== MMAA – Methylmalonic aciduria type A protein, mitochondrial in Homo sapiens (entries 1 to 157 of 314) ==

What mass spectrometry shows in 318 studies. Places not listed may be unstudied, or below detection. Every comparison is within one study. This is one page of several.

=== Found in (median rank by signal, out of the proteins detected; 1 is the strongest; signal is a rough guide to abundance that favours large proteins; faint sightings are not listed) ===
  myotubes  rank 290 of 4800 (1 study)
  liver spheroids  rank 750 of 3700 (2 studies, 720 to 780)
  proximal tubular epithelial cells  rank 1100 of 6400 (1 study)
  choroid plexus organoids  rank 1100 of 6300 (1 study)
  NCI-H929 cells  rank 1500 of 8500 (1 study)
  THP-1 macrophages (Homo sapiens with Vaccinia virus)  rank 1400 of 7200 (1 study)
  prostate cancer organoids  rank 1500 of 7100 (1 study)
  kidney tubulointerstitium  rank 1500 of 6800 (1 study)
  high-grade glioma  rank 1200 of 4600 (1 study)
  bronchoalveolar lavage fluid  rank 1200 of 4600 (1 study)
  kidney tubules  rank 1300 of 5000 (1 study)
  occipital artery  rank 1200 of 4200 (1 study)
  hepatocytes  rank 1100 of 3500 (7 studies, 850 to 1400)
  synovial membrane  rank 1600 of 7000 (1 study)
  iPSC-derived dopaminergic neurons  rank 1800 of 8800 (1 study)
  pancreatic stroma  rank 1500 of 5300 (1 study)
  valve interstitial cells  rank 1700 of 7600 (1 study)
  skin tumor  rank 1600 of 6500 (1 study)
  temporal artery  rank 1300 of 4200 (1 study)
  hepatocyte spheroids  rank 1200 of 3200 (3 studies, 840 to 1500)
  primary hepatocytes  rank 1500 of 4900 (3 studies, 710 to 1500)
  jejunal enterocytes  rank 1800 of 6200 (1 study)
  liver  rank 1600 of 4800 (16 studies, middle half 1300 to 1600)
  exocrine pancreas parenchyma  rank 1700 of 5900 (1 study)
  cultured adipocytes  rank 1800 of 6000 (1 study)
  JJN-3 cells  rank 2100 of 8400 (1 study)
  prostate tumor orthograft (Homo sapiens with Mus musculus)  rank 1300 of 3000 (1 study)
  renal proximal tubular epithelial cells  rank 2300 of 7500 (1 study)
  prefrontal cortex  rank 2400 of 8500 (1 study)
  kidney cortex  rank 1800 of 4600 (2 studies, 1500 to 2100)
  renal proximal tubular epithelial cells (Homo sapiens with BK polyomavirus)  rank 2300 of 7500 (1 study)
  HepaRG cells  rank 1300 of 2400 (1 study)
  mammary xenograft tumor (Homo sapiens with Mus musculus)  rank 2500 of 8100 (1 study)
  right atrium  rank 2000 of 5200 (2 studies, 1900 to 2100)
  memory T cells  rank 2100 of 5500 (1 study)
  tumor  rank 2200 of 6200 (1 study)
  naive T cells  rank 2100 of 5400 (1 study)
  kidney  rank 1700 of 3600 (6 studies, 1500 to 1900)
  cerebellum  rank 1800 of 3800 (2 studies, 1200 to 2400)
  craniopharyngioma  rank 2100 of 5300 (1 study)
  heart left ventricle  rank 2400 of 6800 (2 studies, 2200 to 2600)
  2-cell embryo  rank 2300 of 6100 (1 study)
  left atrium  rank 2200 of 5300 (1 study)
  kidney tubular epithelial cells  rank 3000 of 9200 (1 study)
  skeletal muscle myotubes  rank 1800 of 3400 (2 studies, 1500 to 2200)
  white matter  rank 2600 of 6900 (1 study)
  LNCaP AI cells  rank 2600 of 6700 (1 study)
  myocardium  rank 2500 of 6000 (1 study)
  breast tumor  rank 2400 of 5700 (2 studies, 2200 to 2700)
  brain organoids (Homo sapiens with Oropouche virus)  rank 2400 of 5200 (1 study)
  synovial fibroblasts  rank 2600 of 6000 (1 study)
  jejunal mucosa  rank 2700 of 6400 (1 study)
  sperm  rank 2200 of 4500 (4 studies, 1600 to 2800)
  LNCaP cells  rank 2600 of 6100 (6 studies, 1000 to 3600)
  induced hepatocytes  rank 2600 of 5900 (1 study)
  myospheres  rank 1700 of 2500 (1 study)
  pericytes  rank 2800 of 6500 (1 study)
  left ventricle myocardium  rank 1900 of 2800 (1 study)
  skeletal muscle  rank 2100 of 3300 (2 studies, 890 to 3200)
  metastatic pancreatic ductal adenocarcinoma tumor  rank 3100 of 7000 (1 study)
  RC-K8 cells  rank 3300 of 7800 (1 study)
  AML cells  rank 2800 of 5800 (2 studies, 2300 to 3300)
  LS180 cells  rank 3900 of 11000 (1 study)
  astrocytes  rank 2800 of 5600 (1 study)
  bone marrow mesenchymal stromal cells  rank 2900 of 5800 (1 study)
  pericytes (Homo sapiens with Severe acute respiratory syndrome coronavirus 2)  rank 3100 of 6500 (1 study)
  soleus muscle  rank 2300 of 3600 (1 study)
  heart  rank 2500 of 4400 (1 study)
  mesangial cells  rank 3200 of 6800 (1 study)
  adipocytes  rank 2400 of 3700 (2 studies, 2000 to 2700)
  Purkinje cells  rank 2200 of 3400 (1 study)
  cortical organoids  rank 3000 of 6100 (1 study)
  GP2d cells  rank 3000 of 6200 (1 study)
  CD4+ CAR-T cells  rank 2800 of 5100 (1 study)
  BT40 cells  rank 2700 of 4600 (1 study)
  pericytes (Homo sapiens with Human immunodeficiency virus 1 with Severe acute respiratory syndrome coronavirus 2)  rank 3100 of 6500 (1 study)
  iPSC-derived cortical neurons  rank 2700 of 4600 (1 study)
  CD4+CCR6+ T cells  rank 2800 of 5000 (1 study)
  astrocytes (Homo sapiens with Severe acute respiratory syndrome coronavirus 2)  rank 3000 of 5600 (1 study)
  astrocytes (Homo sapiens with Human immunodeficiency virus 1 with Severe acute respiratory syndrome coronavirus 2)  rank 3000 of 5600 (1 study)
  pancreatic neuroendocrine neoplasm  rank 3400 of 7000 (1 study)
  iPSC-derived macrophages  rank 3000 of 5300 (3 studies, 2300 to 4100)
  pancreatic cancer cells  rank 3200 of 5900 (2 studies, 1400 to 4900)
  breast  rank 3200 of 5900 (1 study)
  RCC4 cells  rank 3300 of 6300 (1 study)
  VCaP cells  rank 3500 of 7100 (1 study)
  A-498 cells  rank 3600 of 7400 (1 study)
  colorectal cancer organoids  rank 3300 of 6200 (1 study)
  prostate cancer cells  rank 4100 of 9600 (1 study)
  CD4+ T cells  rank 3700 of 7700 (2 studies, 2700 to 4600)
  intestinal epithelial cell monolayers  rank 3100 of 5500 (1 study)
  HPAC cells  rank 3300 of 6100 (1 study)
  left ventricle  rank 3000 of 5000 (5 studies, 2100 to 4100)
  lung  rank 3900 of 8800 (3 studies, 3400 to 5400)
  colon  rank 2800 of 4400 (4 studies, 2200 to 4100)
  MCF-7 cells  rank 3800 of 8200 (2 studies, 3800 to 3900)
  iPSC-derived astrocytes  rank 3500 of 6800 (4 studies, 1900 to 4700)
  colon goblet cells  rank 3500 of 6800 (1 study)
  CD34+ hematopoietic stem/progenitor cells  rank 3600 of 7000 (1 study)
  subcutaneous adipose tissue  rank 2700 of 3900 (1 study)
  SUM159PT cells  rank 3600 of 7200 (1 study)
  skin  rank 3200 of 5400 (1 study)
  ovarian tumor  rank 3700 of 7300 (3 studies, 2200 to 4600)
  medulloblastoma tumor  rank 3900 of 8300 (1 study)
  dermal microvascular endothelial cells  rank 3500 of 6500 (1 study)
  mesenchymal stem cells  rank 3400 of 6300 (1 study)
  HFFF-TERT fibroblasts (Homo sapiens with Human betaherpesvirus 5)  rank 3600 of 7000 (2 studies, 3200 to 4000)
  THP-1 macrophages  rank 3200 of 5600 (3 studies, 1600 to 3900)
  jejunal enteroids  rank 3600 of 6700 (1 study)
  pancreas  rank 3500 of 6300 (2 studies, 3200 to 3700)
  microglia  rank 3700 of 7200 (1 study)
  22Rv1 cells  rank 3500 of 6300 (4 studies, 2700 to 3700)
  mobilized peripheral blood CD34+ cells  rank 4000 of 8300 (1 study)
  Ewing sarcoma xenograft tumors (Homo sapiens with Mus musculus)  rank 3300 of 5600 (1 study)
  dermal fibroblasts  rank 3700 of 7200 (2 studies, 3400 to 4100)
  urothelial cells (Homo sapiens with BK polyomavirus)  rank 3800 of 7500 (1 study)
  induced neurons  rank 3600 of 6700 (4 studies, 1600 to 4500)
  MCF10A cells  rank 3800 of 7200 (5 studies, 2200 to 5000)
  N/TERT-1 keratinocytes  rank 3700 of 6900 (1 study)
  leukemic stem/progenitor cells  rank 4000 of 7800 (1 study)
  MOLT-4 cells  rank 3500 of 6100 (1 study)
  urothelial cells  rank 3900 of 7500 (1 study)
  iPSC-derived cardioids  rank 3100 of 4600 (1 study)
  PC-3 cells  rank 3500 of 5800 (2 studies, 1800 to 5100)
  HCT116 cells  rank 4300 of 9000 (2 studies, 2800 to 5800)
  midbrain organoids  rank 3600 of 6300 (1 study)
  hippocampus  rank 3200 of 4700 (2 studies, 2600 to 3700)
  colon mucosa  rank 3200 of 4900 (1 study)
  interventricular septum  rank 3400 of 5400 (1 study)
  iPSC-derived cardiomyocytes  rank 3700 of 6500 (3 studies, 3200 to 6500)
  differentiated neural progenitor cells  rank 3600 of 5900 (1 study)
  HepG2 cells  rank 3700 of 6200 (4 studies, 3200 to 6300)
  D283 Med cells  rank 4500 of 9600 (1 study)
  MEL202 R625G-DEG cells  rank 4200 of 7900 (1 study)
  patient-derived tumoroids  rank 3800 of 6600 (1 study)
  melanoma  rank 4000 of 7300 (1 study)
  medulloblastoma  rank 4100 of 7700 (2 studies, 3900 to 4400)
  esophagus  rank 3700 of 6000 (1 study)
  OCI-Ly1 cells  rank 4200 of 7900 (1 study)
  entorhinal cortex  rank 3300 of 4800 (1 study)
  intestinal organoid monolayers (Homo sapiens with microbial community)  rank 3800 of 6300 (1 study)
  peripheral blood mononuclear cells  rank 3700 of 6100 (4 studies, 2000 to 3800)
  monocyte-derived macrophages  rank 3600 of 5700 (3 studies, 2900 to 4100)
  neurons  rank 3600 of 5800 (1 study)
  temporal cortex  rank 3500 of 5300 (1 study)
  RKO cells  rank 4100 of 7300 (1 study)
  Jurkat cells  rank 4000 of 7000 (10 studies, middle half 2900 to 4300)
  enteroids  rank 3800 of 6300 (1 study)
  adrenal gland  rank 4000 of 6900 (2 studies, 3900 to 4100)
  hippocampal graft (Homo sapiens with Mus musculus)  rank 4200 of 7600 (1 study)
  cultured breast cell line  rank 4000 of 6900 (1 study)
  colorectal adenoma  rank 3500 of 5200 (2 studies, 3400 to 3600)
  peripheral blood leukemia cells  rank 3700 of 5800 (1 study)
  pleura  rank 3600 of 5500 (1 study)
  ARPE-19 cells  rank 4400 of 8300 (1 study)
  T cells  rank 3500 of 5100 (1 study)
  SK-BR-3 cells  rank 3700 of 5600 (1 study)